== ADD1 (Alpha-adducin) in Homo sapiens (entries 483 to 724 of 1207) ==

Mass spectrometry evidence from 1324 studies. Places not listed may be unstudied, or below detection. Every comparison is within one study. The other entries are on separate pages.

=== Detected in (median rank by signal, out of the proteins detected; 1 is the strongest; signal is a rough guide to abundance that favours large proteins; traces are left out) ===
PANC-1 and stellate cell co-culture  rank 1100 of 2200 (1 study)
BEAS-2B cells  rank 1600 of 5100 (2 studies, 1600 to 1700)
H292 cells  rank 930 of 1700 (1 study)
peripheral blood leukocytes  rank 1400 of 4100 (1 study)
HepG2 cells  rank 1800 of 6000 (20 studies, middle half 1400 to 2100)
adipocytes  rank 1400 of 3700 (2 studies, 1200 to 1600)
skeletal muscle  rank 1300 of 3200 (7 studies, 1100 to 2300)
HLE-B3 cells  rank 1600 of 4600 (1 study)
ovarian clear cell carcinoma cells  rank 1800 of 6100 (1 study)
Capan-2 cells  rank 1400 of 3700 (2 studies)
HD-MB03 cells  rank 1500 of 4300 (2 studies, 1000 to 2000)
OCI-AML5 cells  rank 1800 of 5900 (1 study)
SK-N-SH cells (Homo sapiens with West Nile virus)  rank 1300 of 3200 (1 study)
NALM-6 cells  rank 2100 of 8100 (1 study)
cardiac endothelial cells  rank 2100 of 8400 (1 study)
T24 cells  rank 1700 of 5700 (3 studies, 1600 to 1800)
bronchoalveolar lavage fluid  rank 1300 of 3300 (2 studies, 1100 to 1600)
2102Ep cells  rank 1300 of 3200 (1 study)
breast tumor  rank 1500 of 4100 (7 studies, 1100 to 3200)
placenta  rank 920 of 1600 (3 studies, 890 to 1100)
MelJuSo cells  rank 1600 of 5000 (2 studies, 1200 to 2000)
T-ALL cells  rank 1600 of 4800 (2 studies, 1100 to 2200)
RPTEC/TERT1 cells  rank 1200 of 2700 (1 study)
CD4+ CAR-T cells  rank 1700 of 5100 (1 study)
gastric cancer cell lines  rank 2000 of 7500 (1 study)
CHP-212 cells  rank 1000 of 1900 (1 study)
A549 cells  rank 1900 of 6500 (24 studies, middle half 1600 to 2300)
neuroblastoma cells  rank 1200 of 2700 (2 studies, 1100 to 1300)
ARPE-19 cells  rank 1900 of 6600 (2 studies, 1600 to 2300)
CD8+ T cell clones  rank 1300 of 2800 (1 study)
CD34+ bone marrow cells  rank 1500 of 4100 (1 study)
pluripotent stem cells  rank 1800 of 5600 (1 study)
renal proximal tubular epithelial cells  rank 2100 of 7500 (1 study)
P12-ICHIKAWA cells  rank 1400 of 3300 (1 study)
HepAD38 cells  rank 1600 of 4400 (1 study)
left ventricle myocardium  rank 1300 of 2700 (2 studies, 1200 to 1400)
LNCaP cells  rank 1900 of 6100 (6 studies, 1000 to 3500)
ChiPS4 cells  rank 1500 of 3900 (1 study)
MEL202 R625G-DEG cells  rank 2100 of 7900 (1 study)
skeletal muscle fibers  rank 1200 of 2300 (2 studies, 1000 to 1300)
U2OS cells  rank 1700 of 5200 (18 studies, middle half 1400 to 2000)
pheochromocytoma cells  rank 1500 of 3600 (1 study)
H1299 cells  rank 2100 of 7300 (3 studies, 1500 to 4800)
MOLT-4 cells  rank 1800 of 5600 (2 studies, 1500 to 2200)
NCI-H838 cells  rank 1400 of 3100 (1 study)
A549-ACE2 cells  rank 1800 of 5700 (3 studies, 1800 to 2600)
gastric tumor tissue immune cells  rank 990 of 1600 (1 study)
renal proximal tubular epithelial cells (Homo sapiens with BK polyomavirus)  rank 2100 of 7500 (1 study)
gingival crevicular fluid (Homo sapiens with microbial community)  rank 1200 of 2500 (1 study)
blood outgrowth endothelial cells  rank 2200 of 8300 (1 study)
A375 cells  rank 1900 of 5900 (14 studies, middle half 1500 to 2300)
Expi293F cells  rank 1400 of 3400 (1 study)
HFE145 cells  rank 1200 of 2400 (1 study)
A549 cells (Homo sapiens with Influenza B virus)  rank 1800 of 5300 (1 study)
urothelial tumor cells  rank 1500 of 3700 (1 study)
astrocytes (Homo sapiens with Human immunodeficiency virus 1 with Severe acute respiratory syndrome coronavirus 2)  rank 1900 of 5600 (1 study)
CCRF-CEM cells  rank 1500 of 3600 (1 study)
MEG-01 cells  rank 2100 of 7300 (2 studies, 2000 to 2300)
proximal tubular epithelial cells  rank 2000 of 6400 (1 study)
gingiva  rank 950 of 1400 (1 study)
SK-N-BE(2)-C cells  rank 1700 of 4700 (1 study)
heart  rank 1500 of 3500 (4 studies, 590 to 2000)
HSB-2 cells  rank 1500 of 3300 (1 study)
jejunal enterocytes  rank 2000 of 6200 (1 study)
MOLM-13 cells  rank 1900 of 5800 (3 studies, 1900 to 2200)
JeKo-1 cells  rank 1900 of 5500 (1 study)
myoblasts  rank 1300 of 2700 (2 studies, 1100 to 1500)
colon cancer cells  rank 2000 of 6100 (1 study)
OVCAR-3 cells  rank 2400 of 8700 (2 studies, 1500 to 3200)
cultured cancer cells  rank 2300 of 8300 (1 study)
mammary epithelial and breast cancer cell lines  rank 1700 of 4300 (1 study)
RPMI-8226 cells  rank 2000 of 6200 (2 studies, 1000 to 3000)
adipose-derived stem cells  rank 1400 of 3100 (1 study)
right ventricle myocardium  rank 1300 of 2600 (1 study)
gingival fibroblasts (Homo sapiens with Human alphaherpesvirus 1)  rank 1800 of 5200 (1 study)
HFFF-TERT fibroblasts (Homo sapiens with Human betaherpesvirus 5)  rank 2100 of 7000 (2 studies, 1900 to 2300)
astrocytes (Homo sapiens with Severe acute respiratory syndrome coronavirus 2)  rank 1900 of 5600 (1 study)
cultured adipocytes  rank 2000 of 6000 (1 study)
osteosarcoma cells  rank 2200 of 7100 (1 study)
pancreatic stellate cells  rank 1300 of 2600 (2 studies, 640 to 2000)
OCI-AML2 cells  rank 1700 of 4400 (2 studies, 1100 to 2300)
HMEC-1 cells  rank 1500 of 3300 (1 study)
KG-1a cells  rank 2000 of 6000 (1 study)
92-1 cells  rank 1400 of 2900 (1 study)
Merkel cell carcinoma xenograft tumor (Homo sapiens with Mus musculus)  rank 2700 of 11000 (1 study)
A549 cells (Homo sapiens with Influenza A virus)  rank 2200 of 7100 (4 studies, 2100 to 2200)
aortic smooth muscle cells  rank 1900 of 5300 (1 study)
Ishikawa cells  rank 1900 of 5400 (2 studies, 1600 to 2200)
SK-MEL-147 cells  rank 2300 of 8000 (1 study)
Panc 10.05 cells  rank 2000 of 5500 (1 study)
prostate cancer cells  rank 2200 of 7100 (3 studies, 460 to 2600)
myoblasts (Homo sapiens with Zika virus)  rank 1500 of 3300 (1 study)
SUIT-2.028 cells  rank 1100 of 1700 (1 study)
diffuse intrinsic pontine glioma cells  rank 1400 of 2600 (1 study)
SUIT-2 cells  rank 1300 of 2500 (1 study)
liver  rank 1800 of 4700 (19 studies, middle half 1600 to 2400)
bronchial epithelial cells (Homo sapiens with Severe acute respiratory syndrome coronavirus 2)  rank 2000 of 5400 (1 study)
IMR-32 cells  rank 1500 of 3200 (1 study)
A549-ACE2 cells (Homo sapiens with Severe acute respiratory syndrome coronavirus 2)  rank 2000 of 5700 (3 studies, 1800 to 2700)
soleus muscle  rank 1600 of 3600 (1 study)
SW620 cells  rank 2200 of 6700 (4 studies, 1700 to 3100)
hTERT-BJ-5ta fibroblasts  rank 1300 of 2300 (1 study)
bone marrow leukemic blasts  rank 1300 of 2200 (1 study)
astrocytes  rank 1700 of 4000 (3 studies, 1000 to 1900)
SW480 cells  rank 2200 of 6900 (7 studies, 1300 to 3900)
skin organoid epidermis  rank 2300 of 7100 (1 study)
LUHMES cells  rank 1900 of 4700 (2 studies, 1300 to 2400)
interventricular septum  rank 2000 of 5400 (1 study)
PEER cells  rank 1600 of 3400 (1 study)
Ewing sarcoma cells  rank 2300 of 7300 (1 study)
bronchial epithelial cells (Homo sapiens with Severe acute respiratory syndrome-related coronavirus)  rank 2000 of 5400 (1 study)
SK-MEL-239 cells  rank 1900 of 4700 (1 study)
VM-Cub-1 cells  rank 1300 of 2400 (1 study)
SeAx cells  rank 1600 of 3500 (1 study)
SK-MEL-2 cells  rank 2200 of 6600 (1 study)
carotid atherosclerotic plaque  rank 1800 of 4400 (1 study)
KCNR cells  rank 2600 of 8700 (1 study)
cultured breast cell line  rank 2300 of 6900 (1 study)
coronary artery endothelial cells  rank 1900 of 4800 (2 studies, 1200 to 2600)
intermediate monocytes  rank 1800 of 4100 (1 study)
trophectoderm stem cells  rank 1500 of 3000 (1 study)
ACHN cells  rank 1600 of 3400 (1 study)
anterior lens capsule  rank 2100 of 5500 (1 study)
endometrium  rank 1800 of 4000 (1 study)
SUP-T1 cells  rank 1500 of 2700 (2 studies, 1400 to 1500)
Caki-1 cells  rank 1600 of 3400 (1 study)
DU145 cells  rank 2200 of 6200 (2 studies, 1700 to 2700)
ME-1 cells  rank 2100 of 5800 (1 study)
PeTa cells  rank 1700 of 3700 (1 study)
monocytes (Homo sapiens with Zika virus)  rank 1500 of 2800 (1 study)
germinal vesicle oocytes  rank 2200 of 6000 (1 study)
monocytes  rank 1500 of 2900 (4 studies, 610 to 1700)
ES-2 cells  rank 2000 of 4800 (1 study)
JJN-3 cells  rank 2600 of 8400 (1 study)
AML cells  rank 2200 of 5800 (4 studies, 1300 to 3000)
143B cells  rank 1900 of 4500 (1 study)
Huh7 xenograft tumor (Homo sapiens with Mus musculus)  rank 1900 of 4400 (1 study)
skin-derived mast cells  rank 1800 of 4100 (1 study)
SD-1 cells  rank 2200 of 5700 (1 study)
low-grade serous ovarian carcinoma cell lines  rank 2100 of 5500 (1 study)
3D bone model  rank 1700 of 3300 (1 study)
HSMM-C3 cells  rank 1900 of 4100 (1 study)
HPNE cells  rank 2000 of 4900 (1 study)
HPAF-II cells  rank 1500 of 2700 (3 studies, 890 to 1800)
A431/CCKBR cells  rank 1700 of 3500 (1 study)
fibroblasts (Homo sapiens with Human betaherpesvirus 5)  rank 2400 of 6900 (1 study)
UM-UC-3 cells  rank 1900 of 4100 (2 studies, 1400 to 2400)
U937 cells  rank 2300 of 6100 (4 studies, 1900 to 2400)
MCF10A cells  rank 2300 of 6300 (7 studies, 2000 to 3600)
SU-DIPGXIII cells  rank 1500 of 2600 (1 study)
MDA-MB-231 cells  rank 2100 of 4900 (29 studies, middle half 1900 to 2600)
OCI-AML3 cells  rank 2000 of 4500 (2 studies, 1500 to 2400)
PLB-985 cells  rank 2300 of 5900 (1 study)
NCI-H660 cells  rank 2900 of 9500 (1 study)
22Rv1 cells  rank 2200 of 5600 (6 studies, 1100 to 4000)
2-cell embryo  rank 2300 of 6100 (1 study)
placental villi (Homo sapiens with Zika virus)  rank 1700 of 3200 (1 study)
CHLA-266 cells  rank 1600 of 2700 (1 study)
Kasumi-1 cells  rank 1900 of 4200 (3 studies, 1400 to 2300)
RPE1 cells  rank 1800 of 3800 (4 studies, 1700 to 2300)
umbilical vein endothelial cells  rank 2300 of 5900 (3 studies, 1200 to 2500)
epidermis of skin equivalent  rank 1800 of 3700 (1 study)
stem cell-derived islets  rank 2000 of 4700 (1 study)
LS174T cells  rank 2100 of 4700 (2 studies, 1800 to 2300)
N/TERT-1 keratinocytes  rank 2500 of 6900 (1 study)
GSC456 glioblastoma stem cells  rank 2500 of 7000 (1 study)
bronchial epithelial cells  rank 2000 of 4600 (2 studies, 1900 to 2100)
placental villi  rank 1700 of 3200 (1 study)
dermal microvascular endothelial cells  rank 2500 of 6700 (2 studies, 680 to 4300)
pancreatic cancer cells  rank 2400 of 6300 (3 studies, 2100 to 3000)
GAMG cells  rank 2500 of 7000 (2 studies, 1800 to 3200)
NCI-H292 cells  rank 1400 of 2000 (1 study)
THP-1 cells  rank 2200 of 5100 (15 studies, middle half 1700 to 2500)
OMM2.3 cells  rank 1800 of 3300 (1 study)
Caki-2 cells  rank 1800 of 3300 (1 study)
RS4;11 cells  rank 2400 of 5800 (1 study)
RH36 cells  rank 2000 of 4300 (1 study)
giant cell tumor of bone cells  rank 2600 of 7000 (1 study)
NIH:OVCAR-3 cells  rank 2200 of 4900 (1 study)
A549 cells (Homo sapiens with Severe acute respiratory syndrome coronavirus 2)  rank 2100 of 4500 (3 studies, 1900 to 2400)
patient-derived glioblastoma cells  rank 2000 of 4100 (1 study)
prostate  rank 1600 of 2500 (3 studies, 1400 to 2100)
MFM223 and MDA-MB-231 cells  rank 2600 of 6900 (1 study)
T47D cells  rank 2300 of 5300 (4 studies, 1100 to 3200)
SiHa cells (Homo sapiens with Human papillomavirus type 16)  rank 2000 of 3900 (1 study)
MDA-MB-468 cells  rank 2600 of 6700 (3 studies, 2100 to 2800)
esophageal epithelium  rank 1600 of 2500 (1 study)
NCI-H1650 cells  rank 1800 of 3300 (1 study)
UMRC-2 cells  rank 1600 of 2400 (1 study)
cancer cell lines  rank 2700 of 6900 (2 studies, 2600 to 2700)
CFPAC-1 cells  rank 1500 of 2300 (1 study)
A2780 cells  rank 2800 of 7300 (3 studies, 2500 to 2800)
MUTZ-3 cells  rank 2100 of 4200 (1 study)
HFF-1 cells (Homo sapiens with Monkeypox virus)  rank 1800 of 3000 (1 study)
RCC4 cells  rank 2600 of 6300 (1 study)
BT-20 cells  rank 2500 of 6000 (2 studies, 2500 to 2600)
T2 cells  rank 2200 of 4700 (1 study)
HL-60 cells  rank 2400 of 5500 (4 studies, 1900 to 3200)
THP-1 cells (Homo sapiens with Semliki Forest virus)  rank 2300 of 4900 (1 study)
uterine fluid  rank 1600 of 2400 (1 study)
OE19 cells  rank 1900 of 3200 (1 study)
A549 cells (Homo sapiens with Simian adenovirus Y25 with Severe acute respiratory syndrome coronavirus 2)  rank 2700 of 6400 (1 study)
NCI-H1568 cells  rank 2800 of 7200 (1 study)
ML-2 cells  rank 2500 of 5800 (1 study)
HMy2.C1R cells  rank 2900 of 7700 (1 study)
LP-1 cells  rank 3000 of 8100 (1 study)
HT-1080 cells  rank 2400 of 5000 (5 studies, 1800 to 2900)
AGS cells  rank 2400 of 5300 (3 studies, 2200 to 3100)
PL-21 cells  rank 2500 of 5700 (1 study)
trophoblast stem cells  rank 2400 of 5200 (2 studies, 2100 to 2800)
SF188 cells  rank 1800 of 2800 (1 study)
HCT116 cells  rank 2600 of 5800 (27 studies, middle half 2200 to 2900)
GP2d cells  rank 2700 of 6200 (1 study)
Panc-1 cells  rank 2700 of 6200 (6 studies, 1300 to 4100)
cartilage chondrocytes  rank 1900 of 3100 (1 study)
WPMY-1 cells  rank 1900 of 3100 (1 study)
IGROV1 cells  rank 2500 of 5200 (1 study)
NCI-H1975 cells  rank 2500 of 5500 (2 studies, 1700 to 3300)
Hs 766T cells  rank 1800 of 2700 (1 study)
MKL-1 cells (Homo sapiens with Merkel cell polyomavirus)  rank 2200 of 3900 (1 study)
intrahepatic cholangiocarcinoma cell lines  rank 1800 of 2700 (1 study)
C3A cells  rank 2000 of 3400 (1 study)
NCI-H2030 cells  rank 2600 of 5600 (2 studies, 2400 to 2800)
OCI-Ly1 cells  rank 3100 of 7900 (1 study)
A431 cells  rank 3100 of 8000 (2 studies, 2800 to 3400)
AMO-1 cells  rank 2500 of 5300 (1 study)
liver spheroids  rank 2700 of 5900 (1 study)
NCH82 cells  rank 1800 of 2600 (1 study)
JHOC-5 cells  rank 2900 of 6900 (2 studies, 2200 to 3600)
H441 cells  rank 3100 of 7700 (2 studies, 2900 to 3400)
naive pluripotent stem cells  rank 2300 of 4300 (1 study)
mature monocyte-derived dendritic cells  rank 2200 of 3800 (1 study)
RKO cells  rank 3000 of 7000 (5 studies, 2800 to 4000)
mature monocyte-derived dendritic cells (Homo sapiens with human herpesvirus 2)  rank 2200 of 3800 (1 study)
Ramos cells  rank 2700 of 5500 (4 studies, 2000 to 3900)
tumor pericytes  rank 2700 of 5600 (1 study)
HPB-ALL cells  rank 2100 of 3200 (1 study)
1BR3-hTERT cells  rank 3100 of 7400 (1 study)
articular chondrocytes  rank 3100 of 7200 (1 study)
WaGa cells (Homo sapiens with Merkel cell polyomavirus)  rank 2400 of 4200 (1 study)
OKF6/TERT1 cells  rank 2400 of 4100 (1 study)
SW48 cells  rank 2100 of 3400 (1 study)